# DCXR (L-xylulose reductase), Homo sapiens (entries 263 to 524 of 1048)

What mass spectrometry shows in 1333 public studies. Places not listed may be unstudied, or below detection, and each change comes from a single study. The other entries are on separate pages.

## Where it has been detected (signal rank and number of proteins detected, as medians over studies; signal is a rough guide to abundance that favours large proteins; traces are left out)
MUTZ-3 cells — #1000 of 4200 (1 study)
PEO1 cells — #1300 of 6300 (1 study)
urothelial cells (Homo sapiens with BK polyomavirus) — #1400 of 7500 (1 study)
cultured cancer cells — #1500 of 8300 (1 study)
KBM-7 cells — #1400 of 7500 (1 study)
CHME3 cells — #1000 of 3800 (1 study)
AGS cells — #1200 of 5300 (3 studies, 940 to 1300)
cartilage — #410 of 620 (1 study)
right atrial appendage — #1000 of 3900 (1 study)
KG-1 cells — #1300 of 6000 (1 study)
THP-1 cells — #1100 of 4800 (17 studies, middle half 870 to 1400)
PSN1 cells — #1500 of 8900 (1 study)
QBI-293 cells — #1400 of 7000 (1 study)
colon — #1100 of 4400 (7 studies, 660 to 1900)
uterine fluid — #810 of 2400 (1 study)
pericytes (Homo sapiens with Human immunodeficiency virus 1 with Severe acute respiratory syndrome coronavirus 2) — #1300 of 6500 (1 study)
valve interstitial cells — #1400 of 7600 (1 study)
LS180 cells — #1700 of 11000 (1 study)
drain fluid — #640 of 1500 (1 study)
HAP1 cells — #1400 of 7000 (12 studies, middle half 1100 to 1700)
HEK293T cells — #1200 of 5300 (45 studies, middle half 910 to 1600)
neural stem cells — #1500 of 8400 (2 studies, 1400 to 1700)
ovarian carcinoma — #1100 of 4400 (1 study)
tear fluid — #860 of 2700 (6 studies, 810 to 1200)
urothelial cells — #1400 of 7500 (1 study)
MFM223 and MDA-MB-231 cells — #1400 of 6900 (1 study)
BLM cells — #1500 of 7700 (1 study)
VL-17A cells — #1300 of 6100 (1 study)
glioblastoma primary cells — #940 of 3200 (1 study)
iPSC-derived macrophages — #1100 of 4500 (4 studies, 730 to 1900)
lung tumor — #1300 of 5700 (4 studies, 880 to 1400)
bone marrow leukemic blasts — #780 of 2200 (1 study)
neural stem cell spheroids — #870 of 2600 (1 study)
H441 cells — #1500 of 7600 (3 studies, 990 to 2800)
hippocampus — #1100 of 4200 (3 studies, 480 to 1200)
macrophages — #1000 of 3600 (2 studies, 490 to 1500)
vertebra — #1300 of 5700 (1 study)
naive B cells — #980 of 3300 (2 studies, 870 to 1100)
diffuse intrinsic pontine glioma cells — #870 of 2600 (1 study)
synovial membrane — #1400 of 7000 (1 study)
pericytes (Homo sapiens with Severe acute respiratory syndrome coronavirus 2) — #1400 of 6500 (1 study)
CD34+ hematopoietic stem/progenitor cells — #1400 of 7000 (1 study)
RPMI-8226 cells — #1300 of 6200 (2 studies, 1300 to 1400)
Expi293F cells — #1000 of 3400 (1 study)
amnion — #800 of 2100 (1 study)
regulatory T cells — #960 of 3100 (1 study)
TT cells — #1600 of 8100 (1 study)
breast — #900 of 2600 (5 studies, 510 to 1100)
lung — #1100 of 4000 (8 studies, middle half 900 to 1300)
cortical neurons — #820 of 2200 (1 study)
AML cells — #1300 of 5800 (4 studies, 670 to 2900)
hepatic progenitor cells — #1000 of 3400 (1 study)
MM6 cells — #1400 of 5900 (1 study)
glioblastoma stem cells — #960 of 2900 (2 studies, 950 to 960)
Mast97 cells — #1700 of 8700 (1 study)
pancreatic cancer cell lines — #1100 of 3500 (1 study)
monocyte-derived macrophages — #1300 of 5000 (8 studies, middle half 1100 to 1600)
microglia — #1500 of 7200 (1 study)
ME-1 cells — #1400 of 5800 (1 study)
Hep3B2.1-7 cells — #1500 of 6600 (1 study)
reticulocytes — #620 of 1200 (1 study)
medulloblastoma — #1600 of 7700 (2 studies, 890 to 2300)
white matter — #1000 of 3100 (4 studies, 640 to 1300)
monocyte-derived mature dendritic cells (Homo sapiens with Human alphaherpesvirus 1) — #1100 of 3900 (1 study)
LN-229 cells — #980 of 2900 (1 study)
placenta barrier model — #1500 of 7000 (1 study)
urine — #860 of 2200 (5 studies, 360 to 1200)
SH-SY5Y cells — #1600 of 7300 (14 studies, middle half 1400 to 1900)
pancreatic tumor — #1600 of 7600 (3 studies, 1500 to 2300)
induced neurons — #1400 of 5900 (5 studies, 850 to 2800)
ML-2 cells — #1400 of 5800 (1 study)
CD4+ T cells — #1600 of 7700 (3 studies, 1200 to 2200)
blood — #840 of 2100 (2 studies, 250 to 1400)
muscle-tendon tissue — #1000 of 3000 (1 study)
skin — #1000 of 2900 (9 studies, middle half 600 to 1100)
EOL-1 cells — #1400 of 5900 (1 study)
KM12L4a cells — #1400 of 5600 (1 study)
colon mucosa — #1100 of 3700 (4 studies, 1100 to 1300)
Huh7 cells (Homo sapiens with MERS coronavirus) — #1600 of 6900 (1 study)
U251 cells — #1400 of 5400 (3 studies, 1000 to 1600)
K029A cells — #1500 of 6600 (1 study)
peripheral blood mononuclear cells — #1500 of 5900 (5 studies, 530 to 1500)
gastric tumor stroma — #750 of 1500 (1 study)
U937 cells — #1400 of 5800 (5 studies, 560 to 1500)
HLE-B3 cells — #1300 of 4600 (1 study)
HMy2.C1R cells — #1700 of 7700 (1 study)
mature monocyte-derived dendritic cells (Homo sapiens with human herpesvirus 1) — #1200 of 3800 (1 study)
midbrain organoids — #1300 of 4400 (2 studies, 900 to 1600)
MD55A3 cells — #1700 of 7700 (1 study)
head and neck squamous cell carcinoma tumor — #1800 of 9200 (1 study)
temporal cortex — #1300 of 4800 (2 studies, 1300 to 1400)
Capan-2 cells — #1400 of 4900 (1 study)
KYSE-270 cells — #1800 of 8300 (1 study)
Calu-3 cells (Homo sapiens with Severe acute respiratory syndrome coronavirus 2) — #1700 of 7400 (4 studies, 1000 to 2600)
A431 cells — #1500 of 6200 (4 studies, 960 to 2600)
iPSC-derived astrocytes — #1600 of 6800 (4 studies, 750 to 2600)
epidermis of skin equivalent — #1200 of 3700 (1 study)
HMC3 cells — #1800 of 8100 (2 studies, 820 to 2700)
BE(2)-C cells — #1400 of 5400 (2 studies, 560 to 2300)
pancreatic ductal adenocarcinoma xenograft (Homo sapiens with Mus musculus) — #1000 of 2800 (1 study)
ACH-3P cells — #1000 of 2600 (1 study)
KG-1a cells — #1500 of 6000 (1 study)
colon organoids — #1100 of 3300 (3 studies, 1000 to 2100)
brainstem organoids — #1100 of 3000 (1 study)
K562 cells — #1500 of 5900 (24 studies, middle half 1300 to 2500)
LNCaP-abl cells — #860 of 1900 (1 study)
NCI-H292 cells — #890 of 2000 (1 study)
MM.1S cells — #1500 of 5600 (8 studies, middle half 920 to 1700)
skin organoid epidermis — #1700 of 7100 (1 study)
HaCaT cells — #1200 of 3900 (7 studies, 670 to 2300)
cardiac microtissue — #1100 of 3300 (1 study)
Huh7 cells (Homo sapiens with SARS coronavirus) — #1600 of 6500 (1 study)
MCF10A cells — #1400 of 4900 (8 studies, middle half 1000 to 1900)
Ewing sarcoma cells — #1700 of 7300 (1 study)
cerebral organoids — #1500 of 5700 (8 studies, middle half 1400 to 1700)
pancreatic β-like cell spheroids — #970 of 2400 (1 study)
retinal pigment epithelium — #1700 of 7100 (1 study)
frontal lobe — #1100 of 3000 (1 study)
iPSC-derived cardiomyocytes — #1500 of 6000 (7 studies, 1100 to 4300)
SeAx cells — #1200 of 3500 (1 study)
coronary artery endothelial cells — #1400 of 4700 (3 studies, 1100 to 3100)
duodenum — #740 of 1300 (2 studies, 720 to 750)
Caco-2 cells (Homo sapiens with Severe acute respiratory syndrome coronavirus 2) — #1400 of 5100 (4 studies, 650 to 3100)
SIG-M5 cells — #1500 of 5800 (1 study)
cartilage chondrocytes — #1100 of 3100 (1 study)
tumor — #1600 of 6200 (1 study)
exocrine pancreas parenchyma — #1000 of 2500 (1 study)
SET-2 cells — #1600 of 5900 (1 study)
MIA PaCa-2 cells — #1500 of 5600 (10 studies, middle half 1300 to 1700)
iPSC-derived cardioids — #1400 of 4600 (1 study)
acute myeloid leukemia cells — #1300 of 4300 (1 study)
RMG-1 cells — #1000 of 2500 (1 study)
peripheral blood leukocytes — #1300 of 4100 (1 study)
surgical drain fluid — #840 of 1700 (1 study)
D283 Med cells — #2000 of 9600 (1 study)
placenta — #820 of 1600 (1 study)
THP-1 macrophages — #1400 of 4900 (7 studies, 900 to 3300)
SK-N-BE(2)-C cells — #1400 of 4700 (1 study)
maternal-fetal contact region — #720 of 1200 (1 study)
KMS-34 cells — #1400 of 4700 (1 study)
HT-29 cells — #1800 of 7500 (5 studies, 1700 to 2300)
NB1 cells — #1900 of 8300 (2 studies, 1600 to 2200)
HD-MB03 cells — #1400 of 4300 (2 studies, 1300 to 1400)
hepatic stellate cells — #1700 of 6400 (1 study)
cortical plate — #1000 of 2600 (1 study)
endometrium — #1300 of 4000 (1 study)
H1299 cells — #1800 of 7300 (3 studies, 1200 to 4900)
SUM159PT cells — #1600 of 6000 (4 studies, 1100 to 3400)
stem cell-derived cardiomyocyte aggregates — #1300 of 4000 (1 study)
pluripotent stem cell-derived neurons — #1300 of 4100 (1 study)
bone marrow reticulocytes — #880 of 1700 (1 study)
astrocytes (Homo sapiens with Human immunodeficiency virus 1 with Severe acute respiratory syndrome coronavirus 2) — #1600 of 5600 (1 study)
blood platelets — #1100 of 2600 (4 studies, 800 to 2200)
RS4;11 cells — #1600 of 5800 (1 study)
LS174T cells — #1500 of 4700 (2 studies, 1400 to 1500)
MDA-MB-468 cells — #1700 of 6700 (3 studies, 1700 to 2500)
Huh1 cells — #1600 of 5900 (2 studies, 1400 to 1900)
PL-21 cells — #1600 of 5700 (1 study)
Ishikawa cells — #1600 of 5400 (2 studies, 1400 to 1700)
monocytes (Homo sapiens with Zika virus) — #1100 of 2800 (1 study)
Jurkat cells — #1700 of 6300 (16 studies, middle half 1500 to 2100)
pancreatic stroma — #960 of 2000 (1 study)
Huh-7 Lunet cells — #1100 of 2700 (1 study)
EGI-1 cells — #1600 of 5800 (1 study)
MOLM-13 cells — #1500 of 4800 (4 studies, 500 to 2000)
T2 cells — #1500 of 4700 (1 study)
NCI-H1975 cells — #1900 of 7900 (1 study)
hematopoietic stem cells — #1300 of 3500 (1 study)
SCC13 cells — #1400 of 4400 (1 study)
MOLT-4 cells — #1600 of 5600 (2 studies, 1500 to 1700)
COR-L24 cells — #2000 of 8500 (1 study)
MelJuSo cells — #1800 of 6700 (1 study)
brown adipocytes — #1200 of 3100 (1 study)
glioblastoma cells — #1800 of 6400 (5 studies, 640 to 2800)
cervical squamous cell carcinoma cells — #1800 of 6300 (1 study)
SK-N-SH cells — #1300 of 3300 (1 study)
cardiac organoids — #1600 of 5200 (2 studies, 1100 to 2100)
MCF7 and T47D cells — #1900 of 7400 (1 study)
brain organoids (Homo sapiens with Oropouche virus) — #1600 of 5200 (1 study)
neutrophils — #1200 of 3100 (4 studies, 670 to 1300)
type 1 skeletal muscle fibers — #970 of 1900 (1 study)
TEX cells — #1800 of 6800 (1 study)
SK-N-BE(2) cells — #1800 of 6600 (2 studies, 1500 to 2100)
ileum — #1300 of 3500 (1 study)
LS1034 cells — #2000 of 7900 (1 study)
RT-112 cells — #1100 of 2600 (2 studies, 1100 to 1200)
NB4 cells — #1600 of 4900 (2 studies, 1400 to 1700)
cortical organoids — #1600 of 4900 (4 studies, 640 to 2200)
SK-MEL-2 cells — #1800 of 6600 (1 study)
OCI-AML3 cells — #1500 of 4300 (3 studies, 1200 to 1800)
proximal colon — #890 of 1600 (1 study)
double-positive cells — #1700 of 5800 (1 study)
Huh7 cells (Homo sapiens with Severe acute respiratory syndrome coronavirus 2) — #1800 of 5900 (2 studies, 960 to 2500)
SK-OV-3 cells — #1600 of 4800 (3 studies, 930 to 2000)
CD8+ T cell clones — #1200 of 2800 (1 study)
gingiva — #860 of 1400 (1 study)
monocyte-derived mature dendritic cells (Homo sapiens with Human alphaherpesvirus 2) — #1400 of 3900 (1 study)
occipital cortex — #1400 of 3800 (1 study)
C-28/I2 cells — #1400 of 3800 (1 study)
NCI-H660 cells — #2200 of 9500 (1 study)
Huh7 cells — #2000 of 7400 (9 studies, middle half 1600 to 2200)
T cells — #1400 of 3700 (7 studies, 830 to 2400)
prefrontal cortex — #940 of 1600 (3 studies, 700 to 1800)
astrocytes — #1500 of 4000 (3 studies, 1400 to 1600)
KM12 cells — #1700 of 5500 (2 studies, 1400 to 2100)
NUGC-4 cells — #1100 of 2300 (1 study)
CCRF-CEM cells — #1400 of 3600 (1 study)
blood neutrophils — #1400 of 3800 (9 studies, middle half 1400 to 1600)
UT-7 cells — #1800 of 5900 (1 study)
BT-20 cells — #1800 of 6000 (2 studies, 1100 to 2600)
RD cells — #2100 of 7700 (2 studies, 1600 to 2500)
SW48 cells — #1400 of 3400 (1 study)
transplanted colon organoids — #1600 of 4700 (1 study)
Huh7 cells (Homo sapiens with Dengue virus) — #1000 of 1800 (1 study)
iPSC-derived retinal pigment epithelium — #2100 of 7600 (1 study)
CHLA-266 cells — #1200 of 2700 (1 study)
iPSC-derived podocytes — #1400 of 3400 (1 study)
SW1990 cells — #2000 of 7000 (1 study)
colorectal tumor — #1500 of 4000 (5 studies, 940 to 1700)
N/TERT-1 keratinocytes — #2000 of 6900 (1 study)
SUIT-2.028 cells — #1000 of 1700 (1 study)
SNU-387 cells — #1900 of 6300 (2 studies, 1700 to 2200)
VM-Cub-1 cells — #1200 of 2400 (1 study)
SK-N-SH cells (Homo sapiens with West Nile virus) — #1400 of 3200 (1 study)
astrocytes (Homo sapiens with Severe acute respiratory syndrome coronavirus 2) — #1800 of 5600 (1 study)
proximal tubular epithelial cells — #1900 of 6400 (1 study)
distal colon — #970 of 1600 (1 study)
OVCAR-3 cells — #2300 of 8700 (2 studies, 1500 to 3000)
intermediate monocytes — #1600 of 4100 (1 study)
CD8+ T cells — #1300 of 2600 (3 studies, 1100 to 1400)
MOLT-16 cells — #1400 of 3400 (1 study)
PNT1A cells — #1800 of 5300 (1 study)
tumor-associated macrophages — #1700 of 4700 (2 studies, 1200 to 2200)
LOUCY cells — #1500 of 3600 (1 study)
bladder cancer cell lines — #1700 of 4900 (1 study)
DKFZ-BT66 cells — #1900 of 5700 (1 study)
melanoma tumor — #1300 of 2700 (1 study)
spleen — #1400 of 3200 (1 study)
A549 cells (Homo sapiens with Influenza B virus) — #1800 of 5300 (1 study)
renal proximal tubular epithelial cells — #2200 of 7500 (1 study)
HEL92.1.7 cells — #1900 of 5800 (1 study)
teratoma — #1500 of 3400 (1 study)
HBLAK cells — #1200 of 2400 (1 study)
parietal cortex — #1500 of 3700 (1 study)
kidney organoids — #1600 of 3800 (2 studies, 1400 to 1800)
lung airway cells — #980 of 1500 (1 study)
induced regulatory T cells — #1500 of 3500 (1 study)
terminal ileum — #1000 of 1500 (1 study)
CD34+ bone marrow cells — #1600 of 4100 (1 study)
umbilical vein endothelial cells — #2000 of 5900 (3 studies, 1600 to 3000)
NT2-D1 cells — #1800 of 4800 (1 study)
dermis — #1300 of 2500 (2 studies, 680 to 1900)
patient-derived glioblastoma cells — #1600 of 4100 (1 study)
umbilical cord blood — #1200 of 2200 (1 study)
low-grade serous ovarian carcinoma cell lines — #1900 of 5500 (1 study)
sputum — #1200 of 2200 (2 studies, 1200 to 1300)
brain microvascular endothelial cells — #1700 of 4500 (4 studies, 1600 to 2200)
skeletal muscle myotubes — #1500 of 3300 (1 study)
MNT-1 cells — #2000 of 5800 (2 studies, 1700 to 2300)
OCI-Ly1 cells — #2300 of 7900 (1 study)
air-liquid interface bronchial epithelial cultures (Homo sapiens with Rhinovirus C) — #1100 of 1900 (1 study)
monocytes — #1400 of 2900 (4 studies, 1000 to 1600)